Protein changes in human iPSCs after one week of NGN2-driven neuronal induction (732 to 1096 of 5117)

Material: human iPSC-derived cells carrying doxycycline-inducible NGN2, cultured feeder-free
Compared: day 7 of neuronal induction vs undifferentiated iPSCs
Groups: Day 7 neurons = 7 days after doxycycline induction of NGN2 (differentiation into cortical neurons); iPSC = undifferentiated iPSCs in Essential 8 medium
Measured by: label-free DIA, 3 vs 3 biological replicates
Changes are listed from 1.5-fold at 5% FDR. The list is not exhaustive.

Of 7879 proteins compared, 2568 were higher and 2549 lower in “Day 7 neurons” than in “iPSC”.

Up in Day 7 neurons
gene	protein_name	fold
TRIM36	E3 ubiquitin-protein ligase TRIM36	9.1×
CNTFR	Ciliary neurotrophic factor receptor subunit alpha	9×
CRMP1	Dihydropyrimidinase-related protein 1	9×
H1-0	Histone H1.0	8.9×
PCDH11X	Protocadherin-11 X-linked	8.9×
RAB3C	Ras-related protein Rab-3C	8.9×
SPTBN2	Spectrin beta chain, non-erythrocytic 2	8.8×
OPTN	Optineurin	8.8×
KIFAP3	Kinesin-associated protein 3	8.8×
RGS12	Regulator of G-protein signaling 12	8.8×
PRAF2	PRA1 family protein 2	8.7×
PTP4A1	Protein tyrosine phosphatase type IVA 1	8.7×
CORO1A	Coronin-1A	8.7×
REEP6	Receptor expression-enhancing protein 6	8.6×
GPRIN1	G protein-regulated inducer of neurite outgrowth 1	8.6×
KIF21B	Kinesin-like protein KIF21B	8.5×
HABP4	Intracellular hyaluronan-binding protein 4	8.4×
ENC1	Ectoderm-neural cortex protein 1	8.3×
DPP4	Dipeptidyl peptidase 4	8.3×
CD99L2	CD99 antigen-like protein 2	8.3×
NCS1	Neuronal calcium sensor 1	8.2×
CAMKV	CaM kinase-like vesicle-associated protein	8.2×
EPDR1	Mammalian ependymin-related protein 1	8.2×
DDAH2	Putative hydrolase DDAH2	8.2×
NTM	Neurotrimin	8.1×
STXBP5	Syntaxin-binding protein 5	8.1×
ZHX1	Zinc fingers and homeoboxes protein 1	8.1×
FBXL20	F-box/LRR-repeat protein 20	8.1×
PHC2	Polyhomeotic-like protein 2	8.1×
COMMD3	COMM domain-containing protein 3	8×
LNPK	Endoplasmic reticulum junction formation protein lunapark	8×
MICAL1	[F-actin]-monooxygenase MICAL1	8×
NAXD	ATP-dependent (S)-NAD(P)H-hydrate dehydratase	8×
TMTC4	Protein O-mannosyl-transferase TMTC4	8×
KLC2	Kinesin light chain 2	8×
EFR3B	Protein EFR3 homolog B	7.9×
TRIO	Triple functional domain protein	7.9×
PIP5K1C	Phosphatidylinositol 4-phosphate 5-kinase type-1 gamma	7.9×
CPT1C	Palmitoyl thioesterase CPT1C	7.9×
ROGDI	Protein rogdi homolog	7.8×
GFRA1	GDNF family receptor alpha-1	7.8×
PPP3CC	Serine/threonine-protein phosphatase 2B catalytic subunit gamma isoform	7.8×
LMF1	Lipase maturation factor 1	7.7×
FABP3	Fatty acid-binding protein, heart	7.7×
MADD	MAP kinase-activating death domain protein	7.6×
ANKRD13A	Ankyrin repeat domain-containing protein 13A	7.5×
GSTM3	Glutathione S-transferase Mu 3	7.5×
NBEA	Neurobeachin	7.5×
FRMD4A	FERM domain-containing protein 4A	7.4×
SLIT2	Slit homolog 2 protein	7.4×
TMEM35A	Novel acetylcholine receptor chaperone	7.4×
HCN4	Potassium/sodium hyperpolarization-activated cyclic nucleotide-gated channel 4	7.3×
KCTD12	BTB/POZ domain-containing protein KCTD12	7.3×
ALCAM	CD166 antigen	7.3×
MROH1	Maestro heat-like repeat-containing protein family member 1	7.3×
KCTD7	BTB/POZ domain-containing protein KCTD7	7.3×
CTIF	CBP80/20-dependent translation initiation factor	7.2×
CACNA2D1	Voltage-dependent calcium channel subunit alpha-2/delta-1	7.2×
TGFB1	Transforming growth factor beta-1 proprotein	7.2×
RBKS	Ribokinase	7.2×
DIP2C	Disco-interacting protein 2 homolog C	7.1×
TNC	Tenascin	7.1×
MTMR7	Phosphatidylinositol-3-phosphate phosphatase MTMR7	7.1×
PCYOX1L	Prenylcysteine oxidase 1-like	7.1×
SH3PXD2A	SH3 and PX domain-containing protein 2A	7.1×
RGS10	Regulator of G-protein signaling 10	7.1×
ASS1	Argininosuccinate synthase	7.1×
SLC8A1	Sodium/calcium exchanger 1	7×
MVB12B	Multivesicular body subunit 12B	7×
SEZ6L2	Seizure 6-like protein 2	7×
IGSF3	Immunoglobulin superfamily member 3	6.9×
NAAA	N-acylethanolamine-hydrolyzing acid amidase	6.9×
TCAF1	TRPM8 channel-associated factor 1	6.9×
ZC2HC1A	Zinc finger C2HC domain-containing protein 1A	6.9×
TCP11L1	T-complex protein 11-like protein 1	6.9×
TRIM2	Tripartite motif-containing protein 2	6.9×
FMNL2	Formin-like protein 2	6.9×
PPM1L	Protein phosphatase 1L	6.9×
COX7A2	Cytochrome c oxidase subunit 7A2, mitochondrial	6.8×
SLC22A17	Solute carrier family 22 member 17	6.8×
PLBD2	Putative phospholipase B-like 2	6.8×
PRNP	Major prion protein	6.8×
TP53I11	Tumor protein p53-inducible protein 11	6.7×
SYN2	Synapsin-2	6.7×
SCAMP5	Secretory carrier-associated membrane protein 5	6.7×
ZNF316	Zinc finger protein 316	6.7×
EML2	Echinoderm microtubule-associated protein-like 2	6.7×
AKT3	RAC-gamma serine/threonine-protein kinase	6.6×
PPP1R9B	Neurabin-2	6.6×
GNS	N-acetylglucosamine-6-sulfatase	6.6×
TENM4	Teneurin-4	6.6×

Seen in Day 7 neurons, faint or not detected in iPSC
gene_name	protein	replicates_detected
GNAT3	Guanine nucleotide-binding protein G(t) subunit alpha-3	3/3
NEBL	Nebulette	3/3
PSD2	PH and SEC7 domain-containing protein 2	3/3
MICU3	Calcium uptake protein 3, mitochondrial	3/3
CBLN1	Cerebellin-1	3/3
SYT5	Synaptotagmin-5	3/3
TK2	Thymidine kinase 2, mitochondrial	3/3
PPFIA2	Liprin-alpha-2	3/3
IDS	Iduronate 2-sulfatase	3/3
APLP1	Amyloid beta precursor like protein 1	3/3
PPP1R3E	Protein phosphatase 1 regulatory subunit 3E	3/3
LIMCH1	LIM and calponin homology domains-containing protein 1	3/3
ABCD2	ATP-binding cassette sub-family D member 2	3/3
SPOCK1	Testican-1	3/3
ARL10	ADP-ribosylation factor-like protein 10	3/3
CRPPA	D-ribitol-5-phosphate cytidylyltransferase	3/3
EVI5L	EVI5-like protein	3/3
LMTK3	Serine/threonine-protein kinase LMTK3	3/3
PCDH9	Protocadherin-9	3/3
EVL	Ena/VASP-like protein	3/3
FRMD3	FERM domain-containing protein 3	3/3
MPP3	MAGUK p55 subfamily member 3	3/3
ADAP1	Arf-GAP with dual PH domain-containing protein 1	3/3
DMTN	Dematin	3/3
PCMTD1	Protein-L-isoaspartate O-methyltransferase domain-containing protein 1	3/3
PSD	PH and SEC7 domain-containing protein 1	3/3
NCAN	Neurocan core protein	3/3
SLITRK1	SLIT and NTRK-like protein 1	3/3
ESPN	Espin	3/3
SLC17A6	Vesicular glutamate transporter 2	3/3
LGI2	Leucine-rich repeat LGI family member 2	3/3
BMP1	Bone morphogenetic protein 1	3/3
SEMA6D	Semaphorin-6D	3/3
AGPAT3	1-acyl-sn-glycerol-3-phosphate acyltransferase gamma	3/3
KLHDC8A	Kelch domain-containing protein 8A	3/3
DMWD	Dystrophia myotonica WD repeat-containing protein	3/3
CES2	Cocaine esterase	3/3
GGT5	Glutathione hydrolase 5 proenzyme	3/3
PCDH7	Protocadherin-7	3/3
CAB39L	Calcium-binding protein 39-like	3/3
ADARB2	Double-stranded RNA-specific editase B2	3/3
LIPE	Hormone-sensitive lipase	3/3
SYT11	Synaptotagmin-11	3/3
INHBE	Inhibin beta E chain	3/3
BACH2	Transcription regulator protein BACH2	3/3
KIAA0513	Uncharacterized protein KIAA0513	3/3
SLC8A2	Sodium/calcium exchanger 2	3/3
GRIK2	Glutamate receptor ionotropic, kainate 2	3/3
SCN3B	Sodium channel regulatory subunit beta-3	3/3
TTC9B	Tetratricopeptide repeat protein 9B	3/3
HECA	Headcase protein homolog	3/3
C1QL1	C1q-related factor	3/3
LYST	Lysosomal-trafficking regulator	3/3
STOML1	Stomatin-like protein 1	3/3
HYCC2	Hyccin 2	3/3
CNTNAP5	Contactin-associated protein-like 5	3/3
CACNA1H	Voltage-dependent T-type calcium channel subunit alpha-1H	3/3
GPR155	Lysosomal cholesterol signaling protein	3/3
PGAM2	Phosphoglycerate mutase 2	3/3
PRICKLE2	Prickle-like protein 2	3/3
ASPHD1	Aspartate beta-hydroxylase domain-containing protein 1	3/3
NECAB2	N-terminal EF-hand calcium-binding protein 2	3/3
GRIK3	Glutamate receptor ionotropic, kainate 3	3/3
LONRF2	LON peptidase N-terminal domain and RING finger protein 2	3/3
ATP8A2	Phospholipid-transporting ATPase IB	3/3
SCN9A	Sodium channel protein type 9 subunit alpha	3/3
BDNF	Neurotrophic factor BDNF precursor form	3/3
CCDC92	Coiled-coil domain-containing protein 92	3/3
CDKN1B	Cyclin-dependent kinase inhibitor 1B	3/3
THBS3	Thrombospondin-3	3/3
ABLIM2	Actin-binding LIM protein 2	3/3
DPP10	Inactive dipeptidyl peptidase 10	3/3
B4GALNT1	Beta-1,4 N-acetylgalactosaminyltransferase 1	3/3
TMCC3	Transmembrane and coiled-coil domain protein 3	3/3
TRIM9	E3 ubiquitin-protein ligase TRIM9	3/3
SORCS1	VPS10 domain-containing receptor SorCS1	3/3
SEZ6	Seizure protein 6 homolog	3/3
RIC3	Protein RIC-3	3/3
PDE2A	cGMP-dependent 3',5'-cyclic phosphodiesterase	3/3
SCRT2	Transcriptional repressor scratch 2	3/3
PTPRO	Receptor-type tyrosine-protein phosphatase O	3/3
SYNGAP1	Ras/Rap GTPase-activating protein SynGAP	3/3
ABCA2	ATP-binding cassette sub-family A member 2	3/3
OSCP1	Protein OSCP1	3/3
RUNDC3B	RUN domain-containing protein 3B	3/3
LIN7B	Protein lin-7 homolog B	3/3
PCDH17	Protocadherin-17	3/3
HCN3	Potassium/sodium hyperpolarization-activated cyclic nucleotide-gated channel 3	3/3
INPP5E	Phosphatidylinositol polyphosphate 5-phosphatase type IV	3/3
NUDT18	8-oxo-dGDP phosphatase NUDT18	3/3
PPP1R17	Protein phosphatase 1 regulatory subunit 17	3/3

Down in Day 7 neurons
gene	description	fold
ZC3HAV1	Zinc finger CCCH-type antiviral protein 1	5.9×
TRIM59	Tripartite motif-containing protein 59	5.9×
PHC1	Polyhomeotic-like protein 1	5.9×
POU5F1	POU domain, class 5, transcription factor 1	5.9×
NAF1	H/ACA ribonucleoprotein complex non-core subunit NAF1	5.8×
PCM1	Pericentriolar material 1 protein	5.8×
SLC1A5	Neutral amino acid transporter B(0)	5.8×
EHD4	EH domain-containing protein 4	5.8×
VSNL1	Visinin-like protein 1	5.8×
ARAP3	Arf-GAP with Rho-GAP domain, ANK repeat and PH domain-containing protein 3	5.8×
LYN	Tyrosine-protein kinase Lyn	5.8×
FGFR1	Fibroblast growth factor receptor 1	5.8×
KNTC1	Kinetochore-associated protein 1	5.8×
ZWILCH	Protein zwilch homolog	5.7×
MGAT1	Alpha-1,3-mannosyl-glycoprotein 2-beta-N-acetylglucosaminyltransferase	5.7×
SEPTIN10	Septin-10	5.7×
POLD2	DNA polymerase delta subunit 2	5.7×
LLGL2	LLGL scribble cell polarity complex component 2	5.7×
SLC6A6	Sodium- and chloride-dependent taurine transporter	5.7×
SINHCAF	SIN3-HDAC complex-associated factor	5.7×
NOP53	Ribosome biogenesis protein NOP53	5.6×
ZNF593	Zinc finger protein 593	5.6×
LARP4	La-related protein 4	5.6×
MAD2L1	Mitotic spindle assembly checkpoint protein MAD2A	5.6×
LYAR	Cell growth-regulating nucleolar protein	5.6×
POLR1G	DNA-directed RNA polymerase I subunit RPA34	5.6×
SATB1	DNA-binding protein SATB1	5.6×
HK2	Hexokinase-2	5.6×
RBM41	RNA-binding protein 41	5.6×
TLN1	Talin-1	5.5×
STAT3	Signal transducer and activator of transcription 3	5.5×
ANXA11	Annexin A11	5.5×
CARNMT1	Carnosine N-methyltransferase	5.5×
LPP	Lipoma-preferred partner	5.5×
ZIC2	Zinc finger protein ZIC 2	5.4×
B2M	Beta-2-microglobulin	5.4×
TRIM56	E3 ubiquitin-protein ligase TRIM56	5.4×
UTRN	Utrophin	5.4×
CASP6	Caspase-6	5.3×
MRFAP1	MORF4 family-associated protein 1	5.3×
UQCC3	Ubiquinol-cytochrome-c reductase complex assembly factor 3	5.3×
RIOK2	Serine/threonine-protein kinase RIO2	5.3×
LAMC1	Laminin subunit gamma-1	5.3×
CHST14	Carbohydrate sulfotransferase 14	5.3×
CPT1A	Carnitine O-palmitoyltransferase 1, liver isoform	5.3×
JMJD1C	Probable JmjC domain-containing histone demethylation protein 2C	5.3×
MPDZ	Multiple PDZ domain protein	5.2×
HNMT	Histamine N-methyltransferase	5.2×
DNMT1	DNA (cytosine-5)-methyltransferase 1	5.2×
KLHL7	Kelch-like protein 7	5.2×
OBSL1	Obscurin-like protein 1	5.2×
NOLC1	Nucleolar and coiled-body phosphoprotein 1	5.2×
DCTPP1	dCTP pyrophosphatase 1	5.1×
RRP15	RRP15-like protein	5.1×
ZNF813	Zinc finger protein 813	5.1×
DIMT1	Dimethyladenosine transferase	5.1×
PTPN6	Tyrosine-protein phosphatase non-receptor type 6	5.1×
EIF2D	Eukaryotic translation initiation factor 2D	5.1×
RAVER1	Ribonucleoprotein PTB-binding 1	5.1×
STAT1	Signal transducer and activator of transcription 1-alpha/beta	5.1×
CCDC86	Coiled-coil domain-containing protein 86	5.1×
EEF2K	Eukaryotic elongation factor 2 kinase	5.1×
MAP7	Ensconsin	5×
BUD23	18S rRNA (guanine-N(7))-methyltransferase	5×
STK26	Serine/threonine-protein kinase 26	5×
ANKRD10	Ankyrin repeat domain-containing protein 10	5×
NCAPG2	Condensin-2 complex subunit G2	4.9×
CEP43	Centrosomal protein 43	4.9×
SLX9	Ribosome biogenesis protein SLX9 homolog	4.9×
NSD1	Histone-lysine N-methyltransferase, H3 lysine-36 specific	4.9×
MSH6	DNA mismatch repair protein Msh6	4.8×
LLPH	Protein LLP homolog	4.8×
KLF16	Krueppel-like factor 16	4.8×
SCAF11	Protein SCAF11	4.8×
XYLT2	Xylosyltransferase 2	4.8×
BTF3	Transcription factor BTF3	4.8×
SPECC1	Cytospin-B	4.7×
ELL	RNA polymerase II elongation factor ELL	4.7×
SMC4	Structural maintenance of chromosomes protein 4	4.7×
MDC1	Mediator of DNA damage checkpoint protein 1	4.7×
SFN	14-3-3 protein sigma	4.7×
SALL3	Sal-like protein 3	4.7×
STXBP4	Syntaxin-binding protein 4	4.7×
RNF181	E3 ubiquitin-protein ligase RNF181	4.6×
DHX33	ATP-dependent RNA helicase DHX33	4.6×
NHERF1	Na(+)/H(+) exchange regulatory cofactor NHE-RF1	4.6×
FAR1	Fatty acyl-CoA reductase 1	4.6×
MCAM	Cell surface glycoprotein MUC18	4.6×
AHNAK	Neuroblast differentiation-associated protein AHNAK	4.6×
TOP3A	DNA topoisomerase 3-alpha	4.6×
KDM2A	Lysine-specific demethylase 2A	4.6×
TSR1	Pre-rRNA-processing protein TSR1 homolog	4.6×

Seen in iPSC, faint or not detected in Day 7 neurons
symbol	name	replicates_detected
MME	Neprilysin	3/3
MCRIP2	MAPK regulated corepressor interacting protein 2	3/3
WEE1	Wee1-like protein kinase	3/3
CDCA7	Cell division cycle-associated protein 7	3/3
SAC3D1	SAC3 domain-containing protein 1	3/3
GALNT4	Polypeptide N-acetylgalactosaminyltransferase 4	3/3
JADE1	Protein Jade-1	3/3
PKMYT1	Membrane-associated tyrosine- and threonine-specific cdc2-inhibitory kinase	3/3
ORC6	Origin recognition complex subunit 6	3/3
L3MBTL2	Lethal(3)malignant brain tumor-like protein 2	3/3
MASTL	Serine/threonine-protein kinase greatwall	3/3
LENG1	Leukocyte receptor cluster member 1	3/3
TPRN	Taperin	3/3
RMI2	RecQ-mediated genome instability protein 2	3/3
MND1	Meiotic nuclear division protein 1 homolog	3/3
LMO7	LIM domain only protein 7	3/3
SAPCD2	Suppressor APC domain-containing protein 2	3/3
LRATD2	Protein LRATD2	3/3
FAM83F	Protein FAM83F	3/3
ERICH1	Glutamate-rich protein 1	3/3
MIS18BP1	Mis18-binding protein 1	3/3
CA8	Carbonic anhydrase-related protein	3/3
ZNF589	Zinc finger protein 589	3/3
APOL2	Apolipoprotein L2	3/3
LEFTY1	Left-right determination factor 1	3/3
JADE2	E3 ubiquitin-protein ligase Jade-2	3/3
FIRRM	FIGNL1-interacting regulator of recombination and mitosis	3/3
TOR4A	Torsin-4A	3/3
CEP20	Centrosomal protein 20	3/3
DNAJC21	DnaJ homolog subfamily C member 21	3/3
ABCG2	Broad substrate specificity ATP-binding cassette transporter ABCG2	3/3
KNL1	Outer kinetochore KNL1 complex subunit KNL1	3/3
CDCP1	CUB domain-containing protein 1	3/3
TARBP1	tRNA (guanosine(18)-2'-O)-methyltransferase TARBP1	3/3
WDR62	WD repeat-containing protein 62	3/3
ICAM1	Intercellular adhesion molecule 1	3/3
CCND1	G1/S-specific cyclin-D1	3/3
TFAP2C	Transcription factor AP-2 gamma	3/3
ZDHHC12	Palmitoyltransferase ZDHHC12	3/3
TCN2	Transcobalamin-2	3/3
PDLIM2	PDZ and LIM domain protein 2	3/3
MREG	Melanoregulin	3/3
CEP192	Centrosomal protein of 192 kDa	3/3
FBP1	Fructose-1,6-bisphosphatase 1	3/3
TRIM5	Tripartite motif-containing protein 5	3/3
CDC6	Cell division control protein 6 homolog	3/3
B4GALT6	Beta-1,4-galactosyltransferase 6	3/3
CENPN	Centromere protein N	3/3
UGT3A2	UDP-glucuronosyltransferase 3A2	3/3
ANOS1	Anosmin-1	3/3
FOXA2	Hepatocyte nuclear factor 3-beta	3/3
SCARF2	Scavenger receptor class F member 2	3/3
CCDC77	Coiled-coil domain-containing protein 77	3/3
RARRES2	Retinoic acid receptor responder protein 2	3/3
TJAP1	Tight junction-associated protein 1	3/3
TNS3	Tensin-3	3/3
CBR3	Carbonyl reductase [NADPH] 3	3/3
TAF3	Transcription initiation factor TFIID subunit 3	3/3
FBN2	Fibrillin-2	3/3
GPC3	Glypican-3	3/3
NANOG	Homeobox protein NANOG	3/3
AMD1	S-adenosylmethionine decarboxylase proenzyme	3/3
ATP1A2	Sodium/potassium-transporting ATPase subunit alpha-2	3/3
DONSON	Protein downstream neighbor of Son	3/3
DSE	Dermatan-sulfate epimerase	3/3
BARD1	BRCA1-associated RING domain protein 1	3/3
BCL9L	B-cell CLL/lymphoma 9-like protein	3/3
CENPT	Centromere protein T	3/3
FBXL6	F-box/LRR-repeat protein 6	3/3
ATF7	Cyclic AMP-dependent transcription factor ATF-7	3/3
COL23A1	Collagen alpha-1(XXIII) chain	3/3
ZDHHC20	Palmitoyltransferase ZDHHC20	3/3
ZNF649	Zinc finger protein 649	3/3
ORC1	Origin recognition complex subunit 1	3/3
FAM111B	Serine protease FAM111B	3/3
CENPQ	Centromere protein Q	3/3
LCK	Tyrosine-protein kinase Lck	3/3
TTC31	Tetratricopeptide repeat protein 31	3/3
WBP4	WW domain-binding protein 4	3/3
ARHGAP19	Rho GTPase-activating protein 19	3/3
TPST2	Protein-tyrosine sulfotransferase 2	3/3
EHD2	EH domain-containing protein 2	3/3
RAB19	Ras-related protein Rab-19	3/3
PPFIBP2	Liprin-beta-2	3/3
RFWD3	E3 ubiquitin-protein ligase RFWD3	3/3
NAT8L	N-acetylaspartate synthetase	3/3
STAT2	Signal transducer and activator of transcription 2	3/3
CENPU	Centromere protein U	3/3
CENPI	Centromere protein I	3/3
CENPK	Centromere protein K	3/3
PARP14	Protein mono-ADP-ribosyltransferase PARP14	3/3